# U2AF1L5 – Splicing factor U2AF 35 kDa subunit-like protein, Homo sapiens

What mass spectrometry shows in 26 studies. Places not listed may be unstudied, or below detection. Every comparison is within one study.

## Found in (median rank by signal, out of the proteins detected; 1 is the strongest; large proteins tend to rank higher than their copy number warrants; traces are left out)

  Ramos cells — no. 420 of 4300 (2 studies, 400 to 430)
  NALM-6 cells — no. 720 of 8100 (1 study)
  BeWo b30 cells — no. 520 of 4000 (1 study)
  kidney organoids — no. 560 of 3500 (1 study)
  HFFF-TERT fibroblasts (Homo sapiens with human cytomegalovirus) — no. 730 of 5800 (1 study)
  UM-UC-3 cells — no. 730 of 5200 (1 study)
  CD4+CCR6+ T cells — no. 800 of 5000 (1 study)
  CD8+ T cell clones — no. 640 of 2800 (1 study)
  SeAx cells — no. 780 of 3500 (1 study)
  HFFF-TERT fibroblasts (Homo sapiens with Human betaherpesvirus 5) — no. 1100 of 6200 (1 study)
  fibroblasts (Homo sapiens with human cytomegalovirus) — no. 1300 of 6600 (1 study)
  glioma stem cells — no. 1400 of 6800 (2 studies, 660 to 2200)
  T2 cells — no. 1200 of 4700 (1 study)
  lymphoblastoid cells — no. 960 of 2700 (1 study)
  BxPC-3 cells — no. 1200 of 3300 (1 study)
  tumor pericytes — no. 1600 of 5600 (1 study)
  kidney — no. 1800 of 6400 (1 study)
  cervical squamous cell carcinoma cells — no. 2400 of 6300 (1 study)
  MCF7-TR cells — no. 1800 of 3100 (1 study)

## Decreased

  differentiation day 3 (72 h) vs proliferating myoblasts (day -1) [immortalized human KM155C25 skeletal muscle satellite cells]: 1.3-fold (n=3)
  differentiation day 4 (96 h) vs proliferating myoblasts (day -1) [immortalized human KM155C25 skeletal muscle satellite cells]: 1.5-fold (n=3)
  reconditioning with whole blood vs decellularized [tissue-engineered human veins]: 1.3-fold (n=15)

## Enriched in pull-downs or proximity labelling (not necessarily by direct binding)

  NS1 T585E-GFP pull-down vs GFP alone [anti-GFP pull-downs from human Hep3B hepatocellular carcinoma cells]: 2.5-fold (n=4)

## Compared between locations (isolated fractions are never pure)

  supermeres vs extracellular vesicle pellet, 3D culture [conditioned medium of human DiFi colorectal cancer cells]: quantified only in EV pellet 3D (n=3)
  small membrane-bound remnants vs cell lysate [human SW480 colorectal cancer cells]: 2.5-fold lower (n=3)
  small membrane-bound remnants vs cell lysate [human SW620 colorectal cancer cells]: 4-fold lower (n=3)